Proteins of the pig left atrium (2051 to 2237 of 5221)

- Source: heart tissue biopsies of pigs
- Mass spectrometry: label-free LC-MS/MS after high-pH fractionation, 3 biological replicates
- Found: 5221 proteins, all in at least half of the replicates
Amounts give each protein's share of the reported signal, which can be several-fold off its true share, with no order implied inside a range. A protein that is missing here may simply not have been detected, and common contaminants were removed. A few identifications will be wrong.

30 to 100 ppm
- acyl-CoA binding domain containing 3 (ACBD3)
- Sus scrofa acyl-CoA synthetase long-chain family member 4 (ACSL4), mRNA. (ACSL4)
- argonaute RISC catalytic component 1 (AGO3)
- Anoctamin (ANO10)
- anoctamin 6 (ANO6)
- Uncharacterized protein (AP1G1)
- AP4E1
- chromosome 12 open reading frame 57 (C5H12orf57)
- complement component 8, beta polypeptide (C8B)
- Sus scrofa CD14 molecule (CD14), mRNA. (CD14)
- Cell cycle exit and neuronal differentiation protein 1 (CEND1)
- cytokine induced apoptosis inhibitor 1 (CIAPIN1)
- CDGSH iron sulfur domain 3 (CISD3)
- chloride intracellular channel 2 (CLIC2)
- collagen, type VI, alpha 5 (COL6A5)
- cleavage and polyadenylation specificity factor subunit 6 (CPSF6)
- Uncharacterized protein (CTAGE5)
- cytochrome b5 type B (outer mitochondrial membrane) (CYB5B)
- aspartyl-tRNA synthetase 2, mitochondrial (DARS2)
- dynactin 4 (p62) (DCTN4)
- Sus scrofa DEAD (Asp-Glu-Ala-Asp) box polypeptide 58 (DDX58), mRNA. (DDX58)
- DnaJ (Hsp40) homolog, subfamily C, member 3 (DNAJC3)
- Sus scrofa dynein, light chain, Tctex-type 1 (DYNLT1), mRNA. (DYNLT1)
- extracellular matrix protein 1 (ECM1)
- eukaryotic elongation factor-2 kinase (EEF2K)
- enoyl-CoA, hydratase/3-hydroxyacyl CoA dehydrogenase (EHHADH)
- eukaryotic translation initiation factor 6 (EIF6)
- ER membrane protein complex subunit 1 (EMC1)
- echinoderm microtubule associated protein like 1 (EML1)
- endoglin (ENG)
- enolase-phosphatase 1 (ENOPH1)
- RNA binding motif protein 24 (ENSSSCG00000001066)
- huntingtin interacting protein K (ENSSSCG00000004697)
- Uncharacterized protein (ENSSSCG00000008222)
- LSM6 homolog, U6 small nuclear RNA associated (S. cerevisiae) (ENSSSCG00000009036)
- Uncharacterized protein (ENSSSCG00000010401)
- iron-sulfur cluster assembly 1 (ENSSSCG00000010953)
- mitochondrial ribosomal protein S33 (ENSSSCG00000013470)
- LYR motif containing 7 (ENSSSCG00000014265)
- ENSSSCG00000021412
- Uncharacterized protein (ENSSSCG00000022600)
- Uncharacterized protein (ENSSSCG00000022880)
- mitochondrial ribosomal protein S27 (ENSSSCG00000023818)
- Uncharacterized protein (ENSSSCG00000025202)
- Yes-associated protein 1 (ENSSSCG00000025396)
- Uncharacterized protein (ENSSSCG00000026521)
- Uncharacterized protein (ENSSSCG00000029603)
- Uncharacterized protein (ENSSSCG00000030636)
- serpin peptidase inhibitor, clade F (alpha-2 antiplasmin, pigment epithelium derived factor), member 2 (ENSSSCG00000030658)
- endoplasmic reticulum aminopeptidase 1 (ERAP1)
- endoplasmic reticulum-golgi intermediate compartment (ERGIC) 1 (ERGIC1)
- family with sequence similarity 185, member A (FAM185A)
- fructosamine 3 kinase related protein (FN3KRP)
- Sus scrofa glucosidase, beta, acid (GBA), mRNA. (GBA)
- glycerol kinase (GK)
- glucosamine-6-phosphate deaminase 2 (GNPDA2)
- Uncharacterized protein (GOLGA2)
- golgi integral membrane protein 4 (GOLIM4)
- Uncharacterized protein (HDGFL2)
- hedgehog acyltransferase-like (HHATL)
- Sus scrofa hydroxymethylbilane synthase (HMBS), mRNA. (HMBS)
- heat shock 70kDa protein 12A (HSPA12A)
- HIV-1 Tat specific factor 1 (HTATSF1)
- interferon-induced protein with tetratricopeptide repeats 5 (IFIT5)
- insulin-like growth factor binding protein 7 (IGFBP7)
- kinesin light chain 4 (KLC4)
- lysosomal-associated membrane protein 1 (LAMP1)
- LIMD1
- leiomodin 2 (cardiac) (LMOD2)
- mago-nashi homolog, proliferation-associated (Drosophila) (MAGOH)
- Uncharacterized protein (MAP2K6)
- Sus scrofa mitogen-activated protein kinase-activated protein kinase 3 (MAPKAPK3), mRNA. (MAPKAPK3)
- methionyl aminopeptidase type 1D (mitochondrial) (METAP1D)
- methylmalonic aciduria (cobalamin deficiency) cblB type (MMAB)
- MRE11 meiotic recombination 11 homolog A (S. cerevisiae) (MRE11)
- mitochondrial ribosomal protein L13 (MRPL13)
- mitochondrial ribosomal protein L16 (MRPL16)
- mitochondrial ribosomal protein L28 (MRPL28)
- NIMA-related kinase 7 (NEK7)
- NID1
- nuclear protein localization 4 homolog (S. cerevisiae) (NPLOC4)
- nucleoporin 155kDa (NUP155)
- nucleoporin 214kDa (NUP214)
- nucleoporin 98kDa (NUP98)
- OPLAH
- polysaccharide biosynthesis domain containing 1 (PBDC1)
- quiescin Q6 sulfhydryl oxidase 1 (QSOX1)
- RAB3 GTPase activating protein subunit 2 (non-catalytic) (RAB3GAP2)
- RAB5C, member RAS oncogene family (RAB5C)
- RAB8A, member RAS oncogene family (RAB8A)
- RAD50 homolog (S. cerevisiae) (RAD50)
- retinoic acid induced 14 (RAI14)
- RPS29
- RUN and FYVE domain containing 1 (RUFY1)
- S100 calcium binding protein A6 (S100A6)
- Sus scrofa SAR1 homolog B (S. cerevisiae) (SAR1B), mRNA. (SAR1B)
- SCRN3
- SEC13 homolog (S. cerevisiae) (SEC13)
- Uncharacterized protein (SEC24D)
- Sus scrofa selenoprotein O (SELO), mRNA. (SELENOO)
- Sus scrofa small EDRK-rich factor 2 (SERF2), mRNA. (SERF2)
- solute carrier family 25 (mitochondrial carrier (SLC25A1)
- solute carrier family 4 (anion exchanger), member 1, adaptor protein (SLC4A1AP)
- synaptosomal-associated protein, 23kDa (SNAP23)
- StAR-related lipid transfer (START) domain containing 7 (STARD7)
- staufen double-stranded RNA binding protein 1 (STAU1)
- STK26
- suppressor of var1, 3-like 1 (S. cerevisiae) (SUPV3L1)
- synaptojanin 2 binding protein (SYNJ2BP)
- trans-2,3-enoyl-CoA reductase-like (TECRL)
- transmembrane protein 70 (TMEM70)
- thioredoxin-related transmembrane protein 4 (TMX4)
- transformer 2 beta homolog (Drosophila) (TRA2B)
- thioredoxin 2 (TXN2)
- vesicle (multivesicular body) trafficking 1 (VTA1)
- zinc finger CCCH-type containing 15 (ZC3H15)

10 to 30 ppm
- adenosine deaminase (ADA)
- adenosine kinase (ADK)
- ArfGAP with FG repeats 2 (AGFG2)
- Uncharacterized protein (AKT2)
- Sus scrofa alanyl (membrane) aminopeptidase (ANPEP), mRNA. (ANPEP)
- Uncharacterized protein (AP3B1)
- ADP-ribosylation factor interacting protein 1 (ARFIP1)
- Rho/Rac guanine nucleotide exchange factor (GEF) 2 (ARHGEF2)
- actin related protein 2/3 complex, subunit 1B, 41kDa (ARPC1B)
- alpha-2-glycoprotein 1, zinc-binding (AZGP1)
- capping protein (actin filament) muscle Z-line, alpha 1 (CAPZA1)
- CD151 molecule (Raph blood group) (CD151)
- CD44 molecule (Indian blood group) (CD44)
- CDK3
- carbohydrate (N-acetylgalactosamine 4-0) sulfotransferase 14 (CHST14)
- calponin 2 (CNN2)
- Uncharacterized protein (COQ10A)
- DEAD (Asp-Glu-Ala-Asp) box helicase 42 (DDX42)
- diacylglycerol kinase, zeta (DGKZ)
- DIS3-like exonuclease 2 (DIS3L2)
- enoyl CoA hydratase domain containing 2 (ECHDC2)
- CDGSH iron sulfur domain 1 (ENSSSCG00000009508)
- enabled homolog (Drosophila) (ENSSSCG00000010850)
- Uncharacterized protein (ENSSSCG00000012925)
- neudesin neurotrophic factor (ENSSSCG00000015597)
- chromobox homolog 3 (ENSSSCG00000016711)
- pyridoxamine 5-phosphate oxidase (ENSSSCG00000017523)
- Rab interacting lysosomal protein (ENSSSCG00000017816)
- regulator of G-protein signaling 6 (ENSSSCG00000021621)
- beta-gamma crystallin domain containing 3 (ENSSSCG00000021732)
- Uncharacterized protein (ENSSSCG00000022703)
- zinc finger protein 22 (ENSSSCG00000023223)
- small nuclear ribonucleoprotein polypeptide G (ENSSSCG00000024776)
- mitochondrial ribosomal protein S23 (ENSSSCG00000024953)
- Uncharacterized protein (ENSSSCG00000025065)
- Uncharacterized protein (ERGIC3)
- endoplasmic reticulum metallopeptidase 1 (ERMP1)
- exocyst complex component 1 (EXOC1)
- Fibroblast growth factor 1 (FGF1)
- fructosamine 3 kinase (FN3K)
- FUN14 domain containing 1 (FUNDC1)
- Sus scrofa glutathione peroxidase 4 (phospholipid hydroperoxidase) (GPX4), mRNA. (GPX4)
- glutathione synthetase (GSS)
- ISCU
- Sus scrofa kallikrein B, plasma (Fletcher factor) 1 (KLKB1), mRNA. (KLKB1)
- Sus scrofa leucyl/cystinyl aminopeptidase (LNPEP), mRNA. (LNPEP)
- methionine adenosyltransferase II, beta (MAT2B)
- multiple coagulation factor deficiency 2 (MCFD2)
- meningioma expressed antigen 5 (hyaluronidase) (MGEA5)
- family with sequence similarity 63, member A (MINDY1)
- mitochondrial ribosomal protein L1 (MRPL1)
- mitochondrial ribosomal protein L46 (MRPL46)
- Methylenetetrahydrofolate reductase (MTHFR)
- MYCBP
- oxidase (cytochrome c) assembly 1-like (OXA1L)
- Sus scrofa phosphoenolpyruvate carboxykinase 2 (mitochondrial) (PCK2), nuclear gene encoding mitochondrial protein, mRNA. (PCK2)
- phytanoyl-CoA 2-hydroxylase (PHYH)
- pleckstrin homology domain containing, family O member 2 (PLEKHO2)
- protein C (inactivator of coagulation factors Va and VIIIa) (PROC)
- retinol binding protein 1, cellular (RBP1)
- regulation of nuclear pre-mRNA domain containing 1B (RPRD1B)
- SEC23IP
- Solute carrier family 25, member 46 (SLC25A46)
- small nuclear ribonucleoprotein polypeptide F (SNRPF)
- signal recognition particle 72kDa (SRP72)
- TNS2
- tetratricopeptide repeat domain 38 (TTC38)
- ubiquitin-conjugating enzyme E2I (UBE2I)
- WD repeat domain 5 (WDR5)
- zinc finger protein 207 (ZNF207)
- Uncharacterized protein (ZNFX1)